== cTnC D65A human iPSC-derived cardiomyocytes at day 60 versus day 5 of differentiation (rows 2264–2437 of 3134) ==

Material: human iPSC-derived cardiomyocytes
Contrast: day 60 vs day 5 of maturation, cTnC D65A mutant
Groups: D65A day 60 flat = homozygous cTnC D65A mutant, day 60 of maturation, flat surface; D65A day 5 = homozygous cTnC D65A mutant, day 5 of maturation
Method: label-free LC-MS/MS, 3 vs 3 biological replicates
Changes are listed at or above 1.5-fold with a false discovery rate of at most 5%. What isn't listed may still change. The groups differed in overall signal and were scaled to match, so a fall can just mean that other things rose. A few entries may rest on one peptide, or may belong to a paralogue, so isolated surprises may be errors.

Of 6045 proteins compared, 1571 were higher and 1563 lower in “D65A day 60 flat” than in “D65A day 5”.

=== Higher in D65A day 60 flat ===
Lon protease homolog, mitochondrial (LONP1)  3.1-fold, 3/3 agree
PRKCA-binding protein (PICK1)  3.1-fold, 3/3 agree
Elongator complex protein 4 (ELP4)  3.1-fold, 3/3 agree
WD repeat-containing protein 37 (WDR37)  3.1-fold, 3/3 agree
Mitochondrial inner membrane m-AAA protease component AFG3L2 (AFG3L2)  3.1-fold, 3/3 agree
Secernin-1 (SCRN1)  3.1-fold, 3/3 agree
Oxoglutarate dehydrogenase (succinyl-transferring) (OGDH)  3.1-fold, 3/3 agree
Pitrilysin metalloproteinase 1 (PITRM1)  3.1-fold, 3/3 agree
Cytochrome c oxidase subunit 2 (MT-CO2)  3.1-fold, 3/3 agree
Small ribosomal subunit protein uS12m (MRPS12)  3.1-fold, 3/3 agree
Prolyl 3-hydroxylase 1 (P3H1)  3-fold, 3/3 agree
Transforming growth factor-beta receptor-associated protein 1 (TGFBRAP1)  3-fold, 3/3 agree
Isoamyl acetate-hydrolyzing esterase 1 homolog (IAH1)  3-fold, 3/3 agree
Alpha-adducin (ADD1)  3-fold, 3/3 agree
Glycerol kinase (GK)  3-fold, 3/3 agree
General transcription factor IIH subunit 4 (GTF2H4)  3-fold, 3/3 agree
[Pyruvate dehydrogenase (acetyl-transferring)] kinase isozyme 3, mitochondrial (PDK3)  3-fold, 3/3 agree
Mannose-6-phosphate isomerase (MPI)  3-fold, 3/3 agree
RNA-binding protein 24 (RBM24)  3-fold, 3/3 agree
Adipocyte plasma membrane-associated protein (APMAP)  3-fold, 3/3 agree
Peroxisomal acyl-coenzyme A oxidase 3 (ACOX3)  3-fold, 3/3 agree
Prenylcysteine oxidase 1 (PCYOX1)  3-fold, 3/3 agree
Ankycorbin (RAI14)  3-fold, 3/3 agree
Pyruvate dehydrogenase phosphatase regulatory subunit, mitochondrial (PDPR)  3-fold, 3/3 agree
ADP-ribosylation factor 1 (ARF1)  3-fold, 3/3 agree
E3 ubiquitin-protein ligase UBR1 (UBR1)  3-fold, 3/3 agree
ATP synthase peripheral stalk subunit d, mitochondrial (ATP5PD)  3-fold, 3/3 agree
Mitochondrial antiviral-signaling protein (MAVS)  3-fold, 3/3 agree
ER degradation-enhancing alpha-mannosidase-like protein 3 (EDEM3)  3-fold, 3/3 agree
BLOC-2 complex member HPS6 (HPS6)  3-fold, 3/3 agree
Flotillin-1 (FLOT1)  3-fold, 3/3 agree
Lipoamide acyltransferase component of branched-chain alpha-keto acid dehydrogenase complex, mitochondrial (DBT)  3-fold, 3/3 agree
Pyridoxal kinase (PDXK)  3-fold, 3/3 agree
Neuroserpin (SERPINI1)  3-fold, 3/3 agree
Glutamine--fructose-6-phosphate aminotransferase [isomerizing] 2 (GFPT2)  3-fold, 3/3 agree
Peroxiredoxin-5, mitochondrial (PRDX5)  3-fold, 3/3 agree
Guanine nucleotide-binding protein subunit beta-4 (GNB4)  3-fold, 3/3 agree
Cyclin N-terminal domain-containing protein (A0A6Q8PFP0)  3-fold, 3/3 agree
Phosphorylase b kinase regulatory subunit beta (PHKB)  2.9-fold, 3/3 agree
Retinol dehydrogenase 11 (RDH11)  2.9-fold, 3/3 agree
Interleukin-6 receptor subunit beta (IL6ST)  2.9-fold, 3/3 agree
Neutral cholesterol ester hydrolase 1 (NCEH1)  2.9-fold, 3/3 agree
Zinc finger FYVE domain-containing protein 26 (ZFYVE26)  2.9-fold, 3/3 agree
AP-1 complex subunit mu-1 (AP1M1)  2.9-fold, 3/3 agree
Roundabout homolog 1 (ROBO1)  2.9-fold, 3/3 agree
Importin-13 (IPO13)  2.9-fold, 3/3 agree
Ubiquitin-protein ligase E3C (UBE3C)  2.9-fold, 3/3 agree
Myosin-9 (MYH9)  2.9-fold, 3/3 agree
All-trans-retinol 13,14-reductase (RETSAT)  2.9-fold, 3/3 agree
Unconventional myosin-Va (MYO5A)  2.9-fold, 3/3 agree
Atlastin-3 (ATL3)  2.9-fold, 3/3 agree
Vesicle-fusing ATPase (NSF)  2.9-fold, 3/3 agree
Beta-glucuronidase (GUSB)  2.9-fold, 3/3 agree
Dystroglycan 1 (DAG1)  2.9-fold, 3/3 agree
Metaxin-2 (MTX2)  2.9-fold, 3/3 agree
IQ motif and SEC7 domain-containing protein 1 (IQSEC1)  2.9-fold, 3/3 agree
Corrinoid adenosyltransferase MMAB (MMAB)  2.9-fold, 3/3 agree
Fibronectin type III domain-containing protein 3B (FNDC3B)  2.9-fold, 3/3 agree
Mitogen-activated protein kinase 14 (MAPK14)  2.9-fold, 3/3 agree
Spectrin beta chain, non-erythrocytic 1 (SPTBN1)  2.9-fold, 3/3 agree
3-oxoacyl-[acyl-carrier-protein] synthase, mitochondrial (OXSM)  2.8-fold, 3/3 agree
Large ribosomal subunit protein uL14m (MRPL14)  2.8-fold, 3/3 agree
CTD small phosphatase-like protein (CTDSPL)  2.8-fold, 3/3 agree
Protein tweety homolog 3 (TTYH3)  2.8-fold, 3/3 agree
Succinate--CoA ligase [GDP-forming] subunit beta, mitochondrial (SUCLG2)  2.8-fold, 3/3 agree
Mitochondrial carrier homolog 2 (MTCH2)  2.8-fold, 3/3 agree
COX assembly mitochondrial protein homolog (CMC1)  2.8-fold, 3/3 agree
59 kDa serine/threonine-protein kinase (ILK)  2.8-fold, 3/3 agree
Translational activator of cytochrome c oxidase 1 (TACO1)  2.8-fold, 3/3 agree
Constitutive coactivator of PPAR-gamma-like protein 1 (FAM120A)  2.8-fold, 3/3 agree
Coatomer subunit gamma-1 (COPG1)  2.8-fold, 3/3 agree
Cytosolic Fe-S cluster assembly factor NUBP1 (NUBP1)  2.8-fold, 3/3 agree
Enoyl-CoA hydratase, mitochondrial (ECHS1)  2.8-fold, 3/3 agree
TBC1 domain family member 10A (TBC1D10A)  2.8-fold, 3/3 agree
RANBP2-like and GRIP domain-containing protein 5/6 (RGPD5)  2.8-fold, 3/3 agree
Delta(3,5)-Delta(2,4)-dienoyl-CoA isomerase, mitochondrial (ECH1)  2.8-fold, 3/3 agree
Geranylgeranyl transferase type-2 subunit beta (RABGGTB)  2.8-fold, 3/3 agree
Probable E3 ubiquitin-protein ligase HERC4 (HERC4)  2.8-fold, 3/3 agree
Arylsulfatase B (ARSB)  2.8-fold, 3/3 agree
Phosphatidylinositide phosphatase SAC2 (INPP5F)  2.8-fold, 3/3 agree
5'-AMP-activated protein kinase subunit beta-1 (PRKAB1)  2.8-fold, 3/3 agree
Septin-10 (SEPTIN10)  2.8-fold, 3/3 agree
Triple functional domain protein (TRIO)  2.8-fold, 3/3 agree
Mitochondrial calcium uniporter regulator 1 (MCUR1)  2.8-fold, 3/3 agree
SUN domain-containing protein 1 (SUN1)  2.8-fold, 3/3 agree
Nuclear transport factor 2 (NUTF2)  2.8-fold, 3/3 agree
Ribosome-releasing factor 2, mitochondrial (GFM2)  2.7-fold, 3/3 agree

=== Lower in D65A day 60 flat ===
Coiled-coil domain-containing protein 85A (CCDC85A)  2.8-fold, 2/2 agree
Large ribosomal subunit protein eL14 (RPL14)  2.8-fold, 3/3 agree
Host cell factor 1 (HCFC1)  2.8-fold, 3/3 agree
Coiled-coil domain-containing protein 58 (MIX23)  2.8-fold, 3/3 agree
Polypyrimidine tract-binding protein 1 (PTBP1)  2.8-fold, 3/3 agree
Spindlin-1 (SPIN1)  2.8-fold, 3/3 agree
Alpha-enolase (ENO1)  2.8-fold, 3/3 agree
Protein AATF (AATF)  2.8-fold, 3/3 agree
Protein enabled homolog (ENAH)  2.8-fold, 3/3 agree
IST1 homolog (IST1)  2.8-fold, 3/3 agree
DNA repair nuclease/redox regulator APEX1 (APEX1)  2.8-fold, 3/3 agree
Transcription intermediary factor 1-beta (TRIM28)  2.8-fold, 3/3 agree
Structural maintenance of chromosomes protein 2 (SMC2)  2.7-fold, 3/3 agree
Cytochrome P450 20A1 (CYP20A1)  2.7-fold, 3/3 agree
Serine/threonine-protein kinase Chk2 (CHEK2)  2.7-fold, 3/3 agree
60S ribosomal protein L17 (RPL17)  2.7-fold, 3/3 agree
Huntingtin-interacting protein K (HYPK)  2.7-fold, 3/3 agree
Squalene synthase (FDFT1)  2.7-fold, 3/3 agree
Zinc finger C3HC-type protein 1 (ZC3HC1)  2.7-fold, 3/3 agree
Centrin-3 (CETN3)  2.7-fold, 3/3 agree
Nucleoporin NDC1 (NDC1)  2.7-fold, 3/3 agree
Guanine nucleotide exchange factor H1 (ARHGEF2)  2.7-fold, 3/3 agree
Replication protein A 32 kDa subunit (RPA2)  2.7-fold, 3/3 agree
N-alpha-acetyltransferase 50 (NAA50)  2.7-fold, 3/3 agree
Histone PARylation factor 1 (HPF1)  2.7-fold, 3/3 agree
DnaJ homolog subfamily C member 8 (DNAJC8)  2.7-fold, 3/3 agree
RNA cytidine acetyltransferase (NAT10)  2.7-fold, 3/3 agree
Platelet-derived growth factor receptor beta (PDGFRB)  2.7-fold, 3/3 agree
Pogo transposable element with ZNF domain (POGZ)  2.7-fold, 3/3 agree
GA-binding protein subunit beta-1 (GABPB1)  2.7-fold, 3/3 agree
Ubiquitin carboxyl-terminal hydrolase 11 (USP11)  2.7-fold, 3/3 agree
Ciliary neurotrophic factor receptor subunit alpha (CNTFR)  2.7-fold, 2/2 agree
SWI/SNF-related matrix-associated actin-dependent regulator of chromatin subfamily A member 1 (SMARCA1)  2.7-fold, 3/3 agree
Fibronectin type III and SPRY domain-containing protein 1 (FSD1)  2.7-fold, 3/3 agree
Nucleosome assembly protein 1-like 1 (NAP1L1)  2.7-fold, 3/3 agree
Non-POU domain-containing octamer-binding protein (NONO)  2.7-fold, 3/3 agree
Nucleolar protein 10 (NOL10)  2.7-fold, 3/3 agree
Nucleolar complex protein 3 homolog (NOC3L)  2.7-fold, 3/3 agree
14-3-3 protein epsilon (YWHAE)  2.7-fold, 3/3 agree
Carnosine N-methyltransferase (CARNMT1)  2.7-fold, 3/3 agree
Bromodomain-containing protein 2 (BRD2)  2.7-fold, 3/3 agree
U6 snRNA-associated Sm-like protein LSm3 (LSM3)  2.6-fold, 3/3 agree
Barrier-to-autointegration factor (BANF1)  2.6-fold, 3/3 agree
Microtubule cross-linking factor 2 (MTCL2)  2.6-fold, 3/3 agree
Helix-destabilizing protein (HNRNPA1)  2.6-fold, 3/3 agree
Sialidase-1 (NEU1)  2.6-fold, 3/3 agree
Treacle protein (TCOF1)  2.6-fold, 3/3 agree
Gamma-soluble NSF attachment protein (NAPG)  2.6-fold, 3/3 agree
Nuclear pore complex protein Nup88 (NUP88)  2.6-fold, 3/3 agree
BEN domain-containing protein 3 (BEND3)  2.6-fold, 3/3 agree
Probable ATP-dependent RNA helicase DHX37 (DHX37)  2.6-fold, 3/3 agree
Regulation of nuclear pre-mRNA domain-containing protein 1B (RPRD1B)  2.6-fold, 3/3 agree
Putative Polycomb group protein ASXL2 (ASXL2)  2.6-fold, 3/3 agree
2-aminoethanethiol dioxygenase (ADO)  2.6-fold, 2/2 agree
KH homology domain-containing protein 4 (KHDC4)  2.6-fold, 3/3 agree
Chromobox protein homolog 3 (CBX3)  2.6-fold, 3/3 agree
Guanine nucleotide-binding protein-like 1 (GNL1)  2.6-fold, 3/3 agree
THO complex subunit 4 (ALYREF)  2.6-fold, 3/3 agree
Actin-like protein 6A (ACTL6A)  2.6-fold, 3/3 agree
Sphingomyelin phosphodiesterase 4 (SMPD4)  2.6-fold, 3/3 agree
E3 SUMO-protein ligase RanBP2 (RANBP2)  2.6-fold, 3/3 agree
THO complex subunit 6 (THOC6)  2.6-fold, 3/3 agree
Heat shock 70 kDa protein 4 (HSPA4)  2.6-fold, 3/3 agree
116 kDa U5 small nuclear ribonucleoprotein component (EFTUD2)  2.6-fold, 3/3 agree
26S proteasome non-ATPase regulatory subunit 8 (PSMD8)  2.6-fold, 3/3 agree
Protein CMSS1 (CMSS1)  2.6-fold, 3/3 agree
Mothers against decapentaplegic homolog (SMAD4)  2.6-fold, 3/3 agree
Structural maintenance of chromosomes protein 3 (SMC3)  2.6-fold, 3/3 agree
Interleukin enhancer-binding factor 3 (ILF3)  2.6-fold, 3/3 agree
Junctional cadherin 5-associated protein (JCAD)  2.6-fold, 3/3 agree
Replication factor C subunit 1 (RFC1)  2.6-fold, 3/3 agree
Nucleolin (NCL)  2.6-fold, 3/3 agree
Single-stranded DNA-binding protein 2 (SSBP2)  2.6-fold, 3/3 agree
Pumilio homolog 1 (PUM1)  2.5-fold, 3/3 agree
U3 small nucleolar RNA-associated protein 15 homolog (UTP15)  2.5-fold, 3/3 agree
Protein PBDC1 (PBDC1)  2.5-fold, 3/3 agree
Histone H2B type 2-F (H2BC18)  2.5-fold, 3/3 agree
Band 4.1-like protein 5 (EPB41L5)  2.5-fold, 3/3 agree
Histone deacetylase 1 (HDAC1)  2.5-fold, 3/3 agree
SUMO-activating enzyme subunit 1 (SAE1)  2.5-fold, 3/3 agree
RNA-binding protein 25 (RBM25)  2.5-fold, 3/3 agree
RNA-binding protein 4 (RBM4)  2.5-fold, 3/3 agree
Queuine tRNA-ribosyltransferase catalytic subunit 1 (QTRT1)  2.5-fold, 3/3 agree
ELMO domain-containing protein 2 (ELMOD2)  2.5-fold, 3/3 agree
FGGY_N domain-containing protein (A0A0B4J2A0)  2.5-fold, 3/3 agree
MORC family CW-type zinc finger protein 3 (MORC3)  2.5-fold, 3/3 agree
Nucleolar protein 56 (NOP56)  2.5-fold, 3/3 agree